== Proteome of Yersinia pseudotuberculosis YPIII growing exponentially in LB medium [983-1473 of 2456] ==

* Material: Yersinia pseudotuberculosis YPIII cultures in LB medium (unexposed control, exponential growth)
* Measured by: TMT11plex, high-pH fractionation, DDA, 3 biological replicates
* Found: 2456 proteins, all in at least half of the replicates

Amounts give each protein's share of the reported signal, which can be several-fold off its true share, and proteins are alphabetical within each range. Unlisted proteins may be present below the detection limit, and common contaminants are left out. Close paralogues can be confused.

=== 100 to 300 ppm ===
fadR (Fatty acid metabolism regulator protein); hemH (Ferrochelatase); YPK_0101 (2-dehydro-3-deoxygluconokinase); YPK_0673 (Biopolymer transport protein ExbD); YPK_1093; YPK_1192; YPK_2140 (High-affinity zinc uptake system protein ZnuA); YPK_2709 (Chorismate mutase); YPK_3826 (C4-dicarboxylate transporter).

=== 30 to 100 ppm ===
aaeA (p-hydroxybenzoic acid efflux pump subunit AaeA); aas (Bifunctional protein Aas); apaH (Bis(5'-nucleosyl)-tetraphosphatase, symmetrical); argB (Acetylglutamate kinase); argH (Argininosuccinate lyase); argP (HTH-type transcriptional regulator ArgP); argR (Arginine repressor); clpS (ATP-dependent Clp protease adapter protein ClpS); clsA (Cardiolipin synthase A); cmoA (Carboxy-S-adenosyl-L-methionine synthase); cmoB (tRNA U34 carboxymethyltransferase); cyaY (Iron-sulfur cluster assembly protein CyaY); cysH (Phosphoadenosine 5'-phosphosulfate reductase); def (Peptide deformylase); dxs (1-deoxy-D-xylulose-5-phosphate synthase); erpA (Iron-sulfur cluster insertion protein ErpA); fdhE (Protein FdhE homolog).
flhD (Flagellar transcriptional regulator FlhD); glgA (Glycogen synthase); glgC (Glucose-1-phosphate adenylyltransferase); glnE (Bifunctional glutamine synthetase adenylyltransferase/adenylyl-removing enzyme); gppA (Guanosine-5'-triphosphate,3'-diphosphate pyrophosphatase); hda (DnaA regulatory inactivator Hda); hemC (Porphobilinogen deaminase); hisA (1-(5-phosphoribosyl)-5-[(5-phosphoribosylamino)methylideneamino] imidazole-4-carboxamide isomerase); hisF (Imidazole glycerol phosphate synthase subunit HisF); htpX (Protease HtpX); ispD (2-C-methyl-D-erythritol 4-phosphate cytidylyltransferase); kdsB (3-deoxy-manno-octulosonate cytidylyltransferase); leuA (2-isopropylmalate synthase); leuC (3-isopropylmalate dehydratase large subunit); lexA (LexA repressor); lipB (Octanoyltransferase); lldD (L-lactate dehydrogenase).
lolB (Outer-membrane lipoprotein LolB); lplA (Lipoate-protein ligase A); metJ (Met repressor); miaA (tRNA dimethylallyltransferase); minE (Cell division topological specificity factor); mnmC (tRNA 5-methylaminomethyl-2-thiouridine biosynthesis bifunctional protein MnmC); mraZ (Transcriptional regulator MraZ); msrA (Peptide methionine sulfoxide reductase MsrA); msrB (Peptide methionine sulfoxide reductase MsrB); mtnD (Acireductone dioxygenase); murI (Glutamate racemase); murQ (N-acetylmuramic acid 6-phosphate etherase); nadA (Quinolinate synthase); nagK (N-acetyl-D-glucosamine kinase); nagZ (Beta-hexosaminidase); napA (Periplasmic nitrate reductase); nfo (Probable endonuclease 4).
nrdR (Transcriptional repressor NrdR); nuoA (NADH-quinone oxidoreductase subunit A); nuoI (NADH-quinone oxidoreductase subunit I); nuoN (NADH-quinone oxidoreductase subunit N); pcm (Protein-L-isoaspartate O-methyltransferase); pcp (Pyrrolidone-carboxylate peptidase); pepT (Peptidase T); PIBX007; PIBX024; PIBX036; PIBX038; PIBX049; PIBX069; PIBX072; PIBX075; PIBX078; PIBX088.
PIBX094; prmA (Ribosomal protein L11 methyltransferase); pxpA (5-oxoprolinase subunit A); queC (7-cyano-7-deazaguanine synthase); queF (NADPH-dependent 7-cyano-7-deazaguanine reductase); rapZ (RNase adapter protein RapZ); rbsD (D-ribose pyranase); recF (DNA replication and repair protein RecF); rimP (Ribosome maturation factor RimP); rsd (Regulator of sigma D); rsmC (Ribosomal RNA small subunit methyltransferase C); rsmG (Ribosomal RNA small subunit methyltransferase G); rsmJ (Ribosomal RNA small subunit methyltransferase J); ruvA (Holliday junction branch migration complex subunit RuvA); slmA (Nucleoid occlusion factor SlmA); solA (N-methyl-L-tryptophan oxidase); thrB (Homoserine kinase).
trmD (tRNA (guanine-N(1)-)-methyltransferase); trpB (Tryptophan synthase beta chain); tsaC (Threonylcarbamoyl-AMP synthase); tusA (Sulfur carrier protein TusA); uppP (Undecaprenyl-diphosphatase); ureD (Urease accessory protein UreD); ureE (Urease accessory protein UreE); uxaC (Uronate isomerase); uxuA (Mannonate dehydratase); wecF (TDP-N-acetylfucosamine:lipid II N-acetylfucosaminyltransferase); wecG (UDP-N-acetyl-D-mannosaminuronic acid transferase); YPK_0008 (Pyridoxal-5'-phosphate-dependent protein beta subunit); YPK_0019 (OmpA/MotB domain protein); YPK_0037 (Molybdopterin oxidoreductase Fe4S4 region); YPK_0039 (Formate dehydrogenase iron-sulfur subunit); YPK_0055; YPK_0057 (D-xylose-binding periplasmic protein).
YPK_0080 (Sulfatase); YPK_0081 (Transcriptional regulatory protein UhpA); YPK_0100 (Peptidase M16 domain protein); YPK_0123 (HI0933 family protein); YPK_0127 (Periplasmic binding protein/LacI transcriptional regulator); YPK_0129 (Ketose-bisphosphate aldolase); YPK_0147; YPK_0166 (YdgH/BhsA/McbA-like domain-containing protein); YPK_0168 (Ferrous iron transport protein B); YPK_0218 (HTH cro/C1-type domain-containing protein); YPK_0243 (Helicase HerA-like C-terminal domain-containing protein); YPK_0262 (Glycosyl transferase family 9); YPK_0271 (YheO domain protein); YPK_0281 (Bacterioferritin); YPK_0322 (Transferase hexapeptide repeat containing protein); YPK_0326; YPK_0333.
YPK_0353 (Uncharacterized protein); YPK_0372 (Aspartokinase); YPK_0462; YPK_0463 (Quinone oxidoreductase, YhdH/YhfP family); YPK_0470 (YhdP central domain-containing protein); YPK_0492 (Cytochrome b562); YPK_0495 (PTS system, trehalose-specific IIBC subunit); YPK_0505 (RNA polymerase sigma-54 factor); YPK_0508; YPK_0512 (Intermembrane phospholipid transport system ATP-binding protein MlaF); YPK_0513 (Intermembrane phospholipid transport system permease protein MlaE); YPK_0527 (Stringent starvation protein B); YPK_0529 (Glutamate synthase [NADPH] small chain); YPK_0534 (Glyoxalase); YPK_0542 (Transcriptional regulator, LysR family); YPK_0548 (Periplasmic protein YqjC); YPK_0564 (Acid-resistance membrane protein).
YPK_0587 (Glycosyl hydrolase 36 catalytic domain-containing protein); YPK_0599 (Aminotransferase); YPK_0602 (YheO domain protein); YPK_0611 (Uncharacterized protein); YPK_0631 (DUF3892 domain-containing protein); YPK_0633 (Uncharacterized protein); YPK_0635; YPK_0651 (Glutathionylspermidine synthase); YPK_0669 (Transcriptional regulator, AraC family); YPK_0696 (Pili assembly chaperone); YPK_0699 (Uncharacterized protein); YPK_0736 (17 kDa surface antigen); YPK_0783 (L-lysine 6-monooxygenase (NADPH)); YPK_0812 (Periplasmic binding protein/LacI transcriptional regulator); YPK_0818; YPK_0824 (Protein YggN); YPK_0826 (Heme chaperone HemW).
YPK_0827 (dITP/XTP pyrophosphatase); YPK_0832 (Pyridoxal phosphate homeostasis protein); YPK_0834; YPK_0839 (Ribosomal RNA small subunit methyltransferase E); YPK_0864 (2-polyprenyl-6-methoxyphenol 4-hydroxylase); YPK_0922 (Single-stranded-DNA-specific exonuclease RecJ); YPK_0964 (Periplasmic binding protein/LacI transcriptional regulator); YPK_0967 (ABC transporter related); YPK_0972 (Arabinogalactan endo-beta-1,4-galactanase); YPK_0973 (Beta-galactosidase); YPK_0975; YPK_0976 (Transcriptional regulator, LacI family); YPK_0992 (PTS system, mannose/fructose/sorbose family, IIB subunit); YPK_0995 (Transcriptional regulator, DeoR family); YPK_0998 (Outer membrane autotransporter barrel domain protein); YPK_1020 (Beta-lactamase domain protein); YPK_1026 (Molybdopterin oxidoreductase).
YPK_1034 (phosphoenolpyruvate--protein phosphotransferase); YPK_1041; YPK_1043; YPK_1044; YPK_1046 (N-acetylmuramoyl-L-alanine amidase AmiC); YPK_1047 (Membrane-bound lytic murein transglycosylase A); YPK_1076; YPK_1086 (Transcriptional antiterminator, Rof); YPK_1088 (YaeQ family protein); YPK_1090 (Copper resistance lipoprotein NlpE); YPK_1109; YPK_1113 (Substrate-binding region of ABC-type glycine betaine transport system); YPK_1115 (Quaternary amine transport ATP-binding protein); YPK_1117 (Ribonucleoside-diphosphate reductase); YPK_1123 (MbeD/MobD like protein); YPK_1125 (Extracellular solute-binding protein family 5); YPK_1136.
YPK_1144 (Phosphotransferase system lactose/cellobiose-specific IIB subunit); YPK_1151; YPK_1165 (GTP cyclohydrolase 1 type 2 homolog); YPK_1170 (DUF969 domain-containing protein); YPK_1184 (Sigma E regulatory protein, MucB/RseB); YPK_1200 (Arc domain protein DNA binding domain protein); YPK_1210 (Transcriptional regulator, XRE family); YPK_1216 (Uncharacterized protein); YPK_1258 (Lipoprotein); YPK_1264; YPK_1322 (Uncharacterized protein); YPK_1340 (Putative chaperone protein); YPK_1347 (Phosphate ABC transporter, ATPase subunit); YPK_1355 (Arsenate reductase); YPK_1361 (Glycine cleavage system transcriptional repressor); YPK_1382 (Efflux pump membrane transporter); YPK_1384 (Two component transcriptional regulator, LuxR family).
YPK_1397 (Uncharacterized protein); YPK_1399 (Dyp-type peroxidase family); YPK_1416 (von Willebrand factor type A); YPK_1430; YPK_1438 (Nucleoside transporter); YPK_1446 (Aminotransferase class I and II); YPK_1505 (VacJ family lipoprotein); YPK_1507 (DUF406 family protein); YPK_1512; YPK_1518 (YfcL protein); YPK_1528 (Aspartate-semialdehyde dehydrogenase); YPK_1530 (SNARE associated Golgi protein); YPK_1545 (NUDIX hydrolase); YPK_1547 (Phosphotransferase system lactose/cellobiose-specific IIB subunit); YPK_1548 (Putative PTS IIA-like nitrogen-regulatory protein PtsN); YPK_1559 (Transcriptional regulator, LysR family); YPK_1570 (NADH-quinone oxidoreductase subunit L).
YPK_1611 (Monosaccharide-transporting ATPase); YPK_1662; YPK_1690; YPK_1707 (Lipoprotein releasing system, transmembrane protein, LolC/E family); YPK_1708; YPK_1711; YPK_1713 (Cupin 4 family protein); YPK_1725 (Uncharacterized protein); YPK_1731 (Selenoprotein ydfZ); YPK_1732 (3-deoxy-D-manno-oct-2-ulosonic acid (Kdo) hydroxylase); YPK_1735 (Inner membrane protein ylaC); YPK_1737 (NAD(P)H quinone oxidoreductase, PIG3 family); YPK_1742 (Methyl-accepting chemotaxis sensory transducer); YPK_1748 (OmpA/MotB domain protein); YPK_1759 (Protein phosphatase CheZ); YPK_1779 (Mammalian cell entry related domain protein); YPK_1781 (GAF domain-containing protein).
YPK_1798 (Extracellular solute-binding protein family 1); YPK_1811 (Fructosamine kinase); YPK_1814 (ABC transporter related); YPK_1819 (KTSC domain-containing protein); YPK_1868; YPK_1889 (Oligopeptide/dipeptide ABC transporter, ATPase subunit); YPK_1901 (Uncharacterized protein); YPK_1907; YPK_1913 (Pyruvate-flavodoxin oxidoreductase); YPK_1917 (DUF306 domain-containing protein); YPK_1924; YPK_1931 (UPF0312 protein YPK_1931); YPK_1935 (Metal-dependent carboxypeptidase); YPK_1945 (Methylated-DNA--protein-cysteine methyltransferase); YPK_1955; YPK_1985; YPK_1986 (mannose-6-phosphate isomerase).
YPK_1995 (Oxidoreductase domain protein); YPK_2013; YPK_2023 (Uncharacterized protein YciH); YPK_2026; YPK_2032 (Transcriptional regulator, LysR family); YPK_2037 (Short-chain dehydrogenase/reductase SDR); YPK_2038 (Corrinoid adenosyltransferase); YPK_2077 (UDP-glucose 6-dehydrogenase); YPK_2079 (UPF0225 protein YPK_2079); YPK_2085 (Exodeoxyribonuclease III); YPK_2088; YPK_2092 (L-asparaginase 1); YPK_2098 (MltA-interacting MipA family protein); YPK_2127 (tRNA threonylcarbamoyladenosine biosynthesis protein TsaB); YPK_2128 (ATP-dependent DNA helicase YoaA); YPK_2138; YPK_2139 (Peptidase M23B).
YPK_2154 (VOC family protein); YPK_2163 (Lipoprotein); YPK_2220 (Formiminoglutamate deiminase); YPK_2235 (Protein PhoH); YPK_2240 (Polysaccharide deacetylase); YPK_2241 (Tetratricopeptide TPR_2 repeat protein); YPK_2254; YPK_2269 (Two component transcriptional regulator, LuxR family); YPK_2293 (TIR domain-containing protein); YPK_2310 (Transcriptional regulator, XRE family); YPK_2362; YPK_2377; YPK_2378 (Integrase domain protein SAM domain protein); YPK_2380; YPK_2393 (Flagellar assembly protein FliH); YPK_2419; YPK_2427 (Negative regulator of flagellin synthesis).
YPK_2435 (Periplasmic or exported protein); YPK_2438 (Ferritin); YPK_2440 (Proline iminopeptidase); YPK_2445 (YebG family protein); YPK_2449 (Aminodeoxychorismate synthase component 1); YPK_2463 (Integral membrane protein TerC); YPK_2472 (rRNA (Guanine-N(1)-)-methyltransferase); YPK_2488 (non-specific serine/threonine protein kinase); YPK_2501 (Uncharacterized protein); YPK_2524 (NAD-dependent epimerase/dehydratase); YPK_2526; YPK_2528; YPK_2536 (UTP--glucose-1-phosphate uridylyltransferase); YPK_2549 (Integral membrane protein TerC); YPK_2550 (AsmA family protein); YPK_2578 (Molybdopterin molybdenumtransferase); YPK_2625 (DNA 3'-5' helicase).
YPK_2636 (3-oxoacyl-[acyl-carrier-protein] synthase 2); YPK_2637 (ABC-type transport auxiliary lipoprotein component domain-containing protein); YPK_2642 (MOSC domain protein beta barrel domain protein); YPK_2647; YPK_2652 (Beta-lactamase domain protein); YPK_2661 (UPF0434 protein YPK_2661); YPK_2679 (Pyruvate formate-lyase-activating enzyme); YPK_2689 (Glutathione/L-cysteine transport system ATP-binding/permease protein CydC); YPK_2696 (Efflux transporter, RND family, MFP subunit); YPK_2705 (Threonine aldolase); YPK_2707 (NAD-dependent epimerase/dehydratase); YPK_2734 (Putative transport protein YPK_2734); YPK_2739 (Serine transporter); YPK_2747 (Glutathione S-transferase domain); YPK_2749 (ABC transporter related); YPK_2779 (Mannitol dehydrogenase domain); YPK_2780 (GntR domain protein).
YPK_2789 (ABC transporter related); YPK_2798 (Inner membrane protein YejM); YPK_2805 (Glycoside hydrolase family 1); YPK_2830 (DinI family protein); YPK_2856; YPK_2885 (Peptidase S11 D-alanyl-D-alanine carboxypeptidase 1); YPK_2900 (UPF0194 membrane protein YPK_2900); YPK_2918 (Inner membrane protein YbhL); YPK_2937 (Molybdenum ABC transporter, periplasmic molybdate-binding protein); YPK_2944 (Galactose-1-phosphate uridylyltransferase); YPK_2946 (Aldose 1-epimerase); YPK_2960 (Acyl-CoA thioester hydrolase YbgC); YPK_2971 (Succinate dehydrogenase hydrophobic membrane anchor subunit); YPK_2976 (DNA repair protein RecN); YPK_2977; YPK_2979 (Cyclase/dehydrase); YPK_2990 (Flavodoxin).
YPK_2999 (ROK family protein); YPK_3000 (Ribonucleotide monophosphatase NagD); YPK_3009; YPK_3011 (Glutamate/aspartate import permease protein GltJ); YPK_3021; YPK_3037 (ABC transporter related); YPK_3051 (Transcriptional regulator, RpiR family); YPK_3053 (Alpha-2-macroglobulin domain protein); YPK_3076 (Aldo/keto reductase); YPK_3097 (Phage protein); YPK_3104 (Uncharacterized protein); YPK_3144 (SMC (Structural maintenance of chromosomes) family protein); YPK_3145 (DNA 3'-5' helicase II); YPK_3146 (Uncharacterized protein); YPK_3160 (Short-chain dehydrogenase/reductase SDR); YPK_3162 (Protein QmcA); YPK_3192 (Oxidoreductase FAD/NAD(P)-binding domain protein).
YPK_3204 (MscS Mechanosensitive ion channel); YPK_3221 (Multidrug resistance-like ATP-binding protein MdlB); YPK_3222 (Multidrug resistance-like ATP-binding protein MdlA); YPK_3228 (Thioesterase superfamily protein); YPK_3246 (Major facilitator superfamily MFS_1); YPK_3255; YPK_3258 (Riboflavin biosynthesis protein RibD); YPK_3271 (Alpha amylase catalytic region); YPK_3276 (Phosphate regulon transcriptional regulatory protein PhoB); YPK_3278 (SMC domain protein); YPK_3286; YPK_3297 (Glycerophosphoryl diester phosphodiesterase); YPK_3303; YPK_3304; YPK_3322 (Aminotransferase class I and II); YPK_3332 (Amidohydrolase, AtzE family); YPK_3337 (Transcriptional regulator, MarR family).
YPK_3341 (Thioredoxin); YPK_3343 (GCN5-related N-acetyltransferase); YPK_3355 (Bifunctional chorismate mutase/prephenate dehydratase); YPK_3357 (Phospho-2-dehydro-3-deoxyheptonate aldolase); YPK_3376 (CinA domain protein); YPK_3380 (L-fucose isomerase-like protein); YPK_3387 (Periplasmic binding protein/LacI transcriptional regulator); YPK_3406; YPK_3412 (Arogenate dehydratase); YPK_3417 (Transcriptional regulator, DeoR family); YPK_3419 (Glycerone kinase); YPK_3435; YPK_3442; YPK_3443 (6-carboxy-5,6,7,8-tetrahydropterin synthase); YPK_3462 (ABC transporter related); YPK_3464 (ATP-dependent helicase HrpB); YPK_3475 (Polysaccharide deacetylase).
YPK_3486 (UPF0231 protein YPK_3486); YPK_3512; YPK_3515; YPK_3524; YPK_3525; YPK_3529 (Catabolite repressor/activator); YPK_3530 (Acetolactate synthase small subunit); YPK_3536; YPK_3542 (Thiamine-binding periplasmic protein); YPK_3564 (Type VI secretion protein, EvpB/VC_A0108 family); YPK_3565 (Type VI secretion protein, VC_A0107 family); YPK_3567 (DUF2285 domain-containing protein); YPK_3569; YPK_3578 (Dihydrofolate reductase); YPK_3589 (Riboflavin biosynthesis protein); YPK_3609 (Transcriptional regulator, AraC family); YPK_3614 (ATPase, P-type (Transporting), HAD superfamily, subfamily IC).
YPK_3621; YPK_3622 (Phosphoserine phosphatase); YPK_3642 (Acriflavin resistance protein); YPK_3643 (Efflux transporter, RND family, MFP subunit); YPK_3647 (Lipopolysaccharide heptosyltransferase 3); YPK_3673 (Restriction modification system DNA specificity domain); YPK_3682 (GCN5-related N-acetyltransferase); YPK_3689 (ABC-type dipeptide transporter); YPK_3691 (Anaerobic ribonucleoside-triphosphate reductase); YPK_3709 (Extracellular solute-binding protein family 1); YPK_3713 (GCN5-related N-acetyltransferase); YPK_3719 (Efflux transporter, RND family, MFP subunit); YPK_3725 (Lipoprotein NlpI); YPK_3735 (Dihydropteroate synthase); YPK_3768 (Gamma-glutamylcyclotransferase family protein YtfP); YPK_3770 (Translocation and assembly module subunit TamA); YPK_3772 (Polyamine export protein).
YPK_3775; YPK_3788 (Acyl-CoA dehydrogenase domain protein); YPK_3803 (tRNA threonylcarbamoyladenosine biosynthesis protein TsaE); YPK_3804; YPK_3811 (MscS Mechanosensitive ion channel); YPK_3824 (FxsA cytoplasmic membrane protein); YPK_3832 (Transcriptional regulator, TetR family); YPK_3855 (Replicative DNA helicase); YPK_3858; YPK_3885 (Coproporphyrinogen dehydrogenase); YPK_3886 (Heme iron utilization protein); YPK_3887 (NmrA family protein); YPK_3893 (ABC transporter related); YPK_3938 (Delta-aminolevulinic acid dehydratase); YPK_3941; YPK_3942; YPK_3944.
YPK_3952; YPK_3974 (Extracellular ligand-binding receptor); YPK_3978; YPK_3980 (Ribosomal RNA small subunit methyltransferase D); YPK_3982 (DUF2500 domain-containing protein); YPK_3985 (P-type Zn(2+) transporter); YPK_3991 (Glycerol-3-phosphate dehydrogenase); YPK_3998 (DNA helicase RecQ); YPK_3999 (Phospholipase A1); YPK_4000 (Medium/long-chain acyl-CoA thioesterase YigI); YPK_4002; YPK_4017 (Uroporphyrinogen-III synthase); YPK_4056; YPK_4068 (Periplasmic binding protein/LacI transcriptional regulator); YPK_4079 (Transcriptional regulator, LysR family); YPK_4081 (Pyridine nucleotide-disulphide oxidoreductase dimerisation region); YPK_4090.
YPK_4095 (O-succinylhomoserine (Thiol)-lyase); YPK_4112 (MIP family channel protein); YPK_4115 (Flavodoxin/ferredoxin--NADP reductase); YPK_4135; YPK_4136 (Serine acetyltransferase); YPK_4142 (Peptidase M23B); YPK_4147 (Lipopolysaccharide heptosyltransferase 2); YPK_4148 (Lipopolysaccharide heptosyltransferase 1); YPK_4150 (Glycosyl transferase family 2); YPK_4157; YPK_4162 (Integrase family protein); YPK_4180 (ATP-dependent DNA helicase RecG); YPK_4184 (Thioesterase domain protein); YPK_4187 (HAD-superfamily hydrolase, subfamily IA, variant 3); YPK_4191; YPK_4192 (Coproporphyrinogen-III oxidase); YPK_4197.
YPK_4209; YPK_4241 (Xanthine/uracil/vitamin C permease); YPK_RS19035; yqgF (Putative pre-16S rRNA nuclease); zapD (Cell division protein ZapD); zipA (Cell division protein ZipA).